Title: HSL1 – Probable serine/threonine-protein kinase HSL1, Saccharomyces cerevisiae

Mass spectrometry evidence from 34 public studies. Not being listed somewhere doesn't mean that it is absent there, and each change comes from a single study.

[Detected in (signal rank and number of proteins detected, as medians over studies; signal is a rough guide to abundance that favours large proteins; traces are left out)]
• cultured cells  no. 2000 of 3800 (22 studies, middle half 1300 to 2500)

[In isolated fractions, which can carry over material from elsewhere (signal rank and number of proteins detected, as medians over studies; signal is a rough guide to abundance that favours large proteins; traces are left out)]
• cultured cells, carbonate-washed membranes  no. 560 of 2900 (1 study)
• cultured cells, crude membranes  no. 720 of 3500 (1 study)
• cultured cells, chromatin  no. 1100 of 4600 (1 study)

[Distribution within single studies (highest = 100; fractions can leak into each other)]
• fractions of cultured cells: carbonate-washed membranes 100, ER membranes, Rtn1 immunoisolation 86, crude membranes 75, whole 44

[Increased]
• wild-type Saccharomyces cerevisiae cells grown in SCD medium; tunicamycin (4 h) vs untreated: 5x (n=4)
• wild-type Saccharomyces cerevisiae cells grown in SCD medium; tunicamycin (2 h) vs untreated: 2.4x (n=4)
• wild-type Saccharomyces cerevisiae cells grown in SCD medium; tunicamycin (4 h) vs untreated, in rpn4 deletion cells: 2.7x (n=4)
• Saccharomyces cerevisiae cells; 2 h recovery vs YPE growth, wild type: 2.1x (n=3)
• exponentially growing Saccharomyces cerevisiae W303 cells in YEPD medium at 25 °C; ubc4 deletion vs wild type: 1.3x (n=3)
• whole-cell homogenate of Saccharomyces cerevisiae (strain SSY122) cells grown in SCD medium; 8 mM DTT (2 h) vs untreated: 3.3x (n=3)
• whole-cell homogenate of Saccharomyces cerevisiae (strain SSY122) cells grown in SCD medium; 2 ug/ml tunicamycin (3 h) vs untreated: 2.7x (n=3)

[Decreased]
• clarified lysate of Saccharomyces cerevisiae BY4742 cells from log-phase culture; desiccated and rehydrated soluble fraction vs total lysate: 2.3x (n=3)

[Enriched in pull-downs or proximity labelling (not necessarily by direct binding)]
• anti-GFP pull-downs from Saccharomyces cerevisiae cells expressing GFP or GFP-Sgt1; GFP-Sgt1 pull-down vs GFP alone, after heat shock at 42 °C for 30 min: 2.6x (n=4)
• anti-GFP pull-downs from Saccharomyces cerevisiae cells grown in galactose medium; Hsp78-GFP pull-down vs control pull-down: quantified only in WT Hsp78-GFP (n=4)
• streptavidin pull-downs from Saccharomyces cerevisiae cells overexpressing Pex3 under the TEF1 promoter, grown in YPAD with biotin; Pex3-TurboID pull-down vs control without TurboID, both with 100 µM biotin for 3 h: quantified only in Pex3-TurboID (n=3)
• anti-GFP pull-downs from meiotic Saccharomyces cerevisiae SK1 cells arrested at metaphase I (Cdc20 depleted) 8 h in sporulation medium; Ama1-GFP pull-down vs Esp1-GFP pull-down: 270x (n=3)
• anti-GFP pull-downs from meiotic Saccharomyces cerevisiae SK1 cells arrested at metaphase I (Cdc20 depleted) 8 h in sporulation medium; Ama1-GFP pull-down in spo13Δ cells vs Esp1-GFP pull-down: 510x (n=3)

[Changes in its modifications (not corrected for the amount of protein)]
• S1018 phosphorylation (P34244): Saccharomyces cerevisiae wild-type cells grown in synthetic dextrose complete medium; nitrogen starvation vs exponential growth, wild type: 2.6x higher (n=6)
• S1038 phosphorylation (P34244): Saccharomyces cerevisiae wild-type cells grown in synthetic dextrose complete medium; nitrogen starvation vs exponential growth, wild type: 2x lower (n=6)
• S1045 phosphorylation (P34244): Saccharomyces cerevisiae wild-type cells grown in synthetic dextrose complete medium; nitrogen starvation vs exponential growth, wild type: 1.8x lower (n=6)
• S1329 phosphorylation (P34244): Saccharomyces cerevisiae BY4741 cells; starvation vs exponential growth: quantified only in Exponential (n=2)
• S1381 phosphorylation (P34244): Saccharomyces cerevisiae cells grown in synthetic dextrose complete medium; rapamycin for 1 h vs untreated, in npr1 deletion cells: 1.6x lower (n=3)
• S1381 phosphorylation (P34244): Saccharomyces cerevisiae wild-type cells grown in synthetic dextrose complete medium; nitrogen starvation vs exponential growth, wild type: 2x lower (n=6)
• S141 phosphorylation (P34244): Saccharomyces cerevisiae wild-type cells grown in synthetic dextrose complete medium; nitrogen starvation vs exponential growth, wild type: 2.1x lower (n=6)
• S18 phosphorylation (P34244): Saccharomyces cerevisiae cells grown in synthetic dextrose complete medium; rapamycin for 1 h vs untreated, in npr1 deletion cells: 1.8x lower (n=3)
• S18 phosphorylation (P34244): Saccharomyces cerevisiae wild-type cells grown in synthetic dextrose complete medium; nitrogen starvation vs exponential growth, wild type: 1.5x lower (n=6)
• S407 phosphorylation (P34244): Saccharomyces cerevisiae BY4741 cells; starvation vs exponential growth: quantified only in Exponential (n=2)
• S481 phosphorylation (P34244): Saccharomyces cerevisiae cells grown in synthetic dextrose complete medium; rapamycin for 1 h vs untreated, in npr1 deletion cells: 1.7x higher (n=3)
• S57 phosphorylation (P34244): Saccharomyces cerevisiae cells grown in synthetic dextrose complete medium; rapamycin for 1 h vs untreated, in npr1 deletion cells: 1.7x lower (n=3)
• S57 phosphorylation (P34244): Saccharomyces cerevisiae wild-type cells grown in synthetic dextrose complete medium; nitrogen starvation vs exponential growth, wild type: 1.6x lower (n=6)
• S587 phosphorylation (P34244): Saccharomyces cerevisiae wild-type cells grown in synthetic dextrose complete medium; nitrogen starvation vs exponential growth, wild type: 2.2x lower (n=6)
• S590 phosphorylation (P34244): Saccharomyces cerevisiae wild-type cells grown in synthetic dextrose complete medium; nitrogen starvation vs exponential growth, wild type: 1.6x lower (n=6)
• S632 phosphorylation (P34244): Saccharomyces cerevisiae wild-type cells grown in synthetic dextrose complete medium; nitrogen starvation vs exponential growth, wild type: 1.8x lower (n=6)
• S641 phosphorylation (P34244): Saccharomyces cerevisiae wild-type cells grown in synthetic dextrose complete medium; nitrogen starvation vs exponential growth, wild type: 1.5x lower (n=6)
• S643 phosphorylation (P34244): Saccharomyces cerevisiae BY4741 cells; starvation vs exponential growth: quantified only in Exponential (n=2)
• S685 phosphorylation (P34244): Saccharomyces cerevisiae BY4741 cells; starvation vs exponential growth: 19x lower (n=2)
• S880 phosphorylation (P34244): Saccharomyces cerevisiae cells grown in SD medium; heat shock vs exponential growth, both untreated: quantified only in exponential untreated (n=3)
• T1035 phosphorylation (P34244): Saccharomyces cerevisiae wild-type cells grown in synthetic dextrose complete medium; nitrogen starvation vs exponential growth, wild type: 1.6x lower (n=6)
• T1210 phosphorylation (P34244): W303 Saccharomyces cerevisiae cells synchronized in G1 with alpha factor and released; nocodazole mitotic arrest (90 min) vs early S-phase (30 min) after release from G1: 2.5x higher (n=3)
• T1210 phosphorylation (P34244): Saccharomyces cerevisiae BY4741 cells; starvation vs exponential growth: quantified only in Exponential (n=2)
• T1295 phosphorylation (P34244): Saccharomyces cerevisiae wild-type cells grown in synthetic dextrose complete medium; nitrogen starvation vs exponential growth, wild type: 2.1x lower (n=6)
• T1357 phosphorylation (P34244): Saccharomyces cerevisiae wild-type cells grown in synthetic dextrose complete medium; nitrogen starvation vs exponential growth, wild type: 3.4x lower (n=6)